LOC103639463 (Mitochondrial outer membrane protein porin 2) in Zea mays

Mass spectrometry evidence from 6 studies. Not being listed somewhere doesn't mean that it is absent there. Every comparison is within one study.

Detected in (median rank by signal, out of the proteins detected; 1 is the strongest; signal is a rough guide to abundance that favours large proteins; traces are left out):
* root (Zea mays with Herbaspirillum seropedicae) [#450 of 1000 (1 study)]
* root [#610 of 1200 (3 studies, 420 to 770)]
* leaf [#800 of 1500 (3 studies, 740 to 820)]

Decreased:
* leaves of popcorn maize seedlings of the osmotic-tolerant inbred line 1824-2; PEG osmotic stress vs control in tolerant line: 2.6× (n=3)
* leaves of popcorn maize seedlings of the osmotic-sensitive inbred line 1877-3; PEG osmotic stress vs control in sensitive line: 2.9× (n=3)
* roots of maize seedlings (var. Dekalb 7815) grown in CaCl2 solution; Herbaspirillum seropedicae HRC54 inoculation vs uninoculated: 2× (n=3)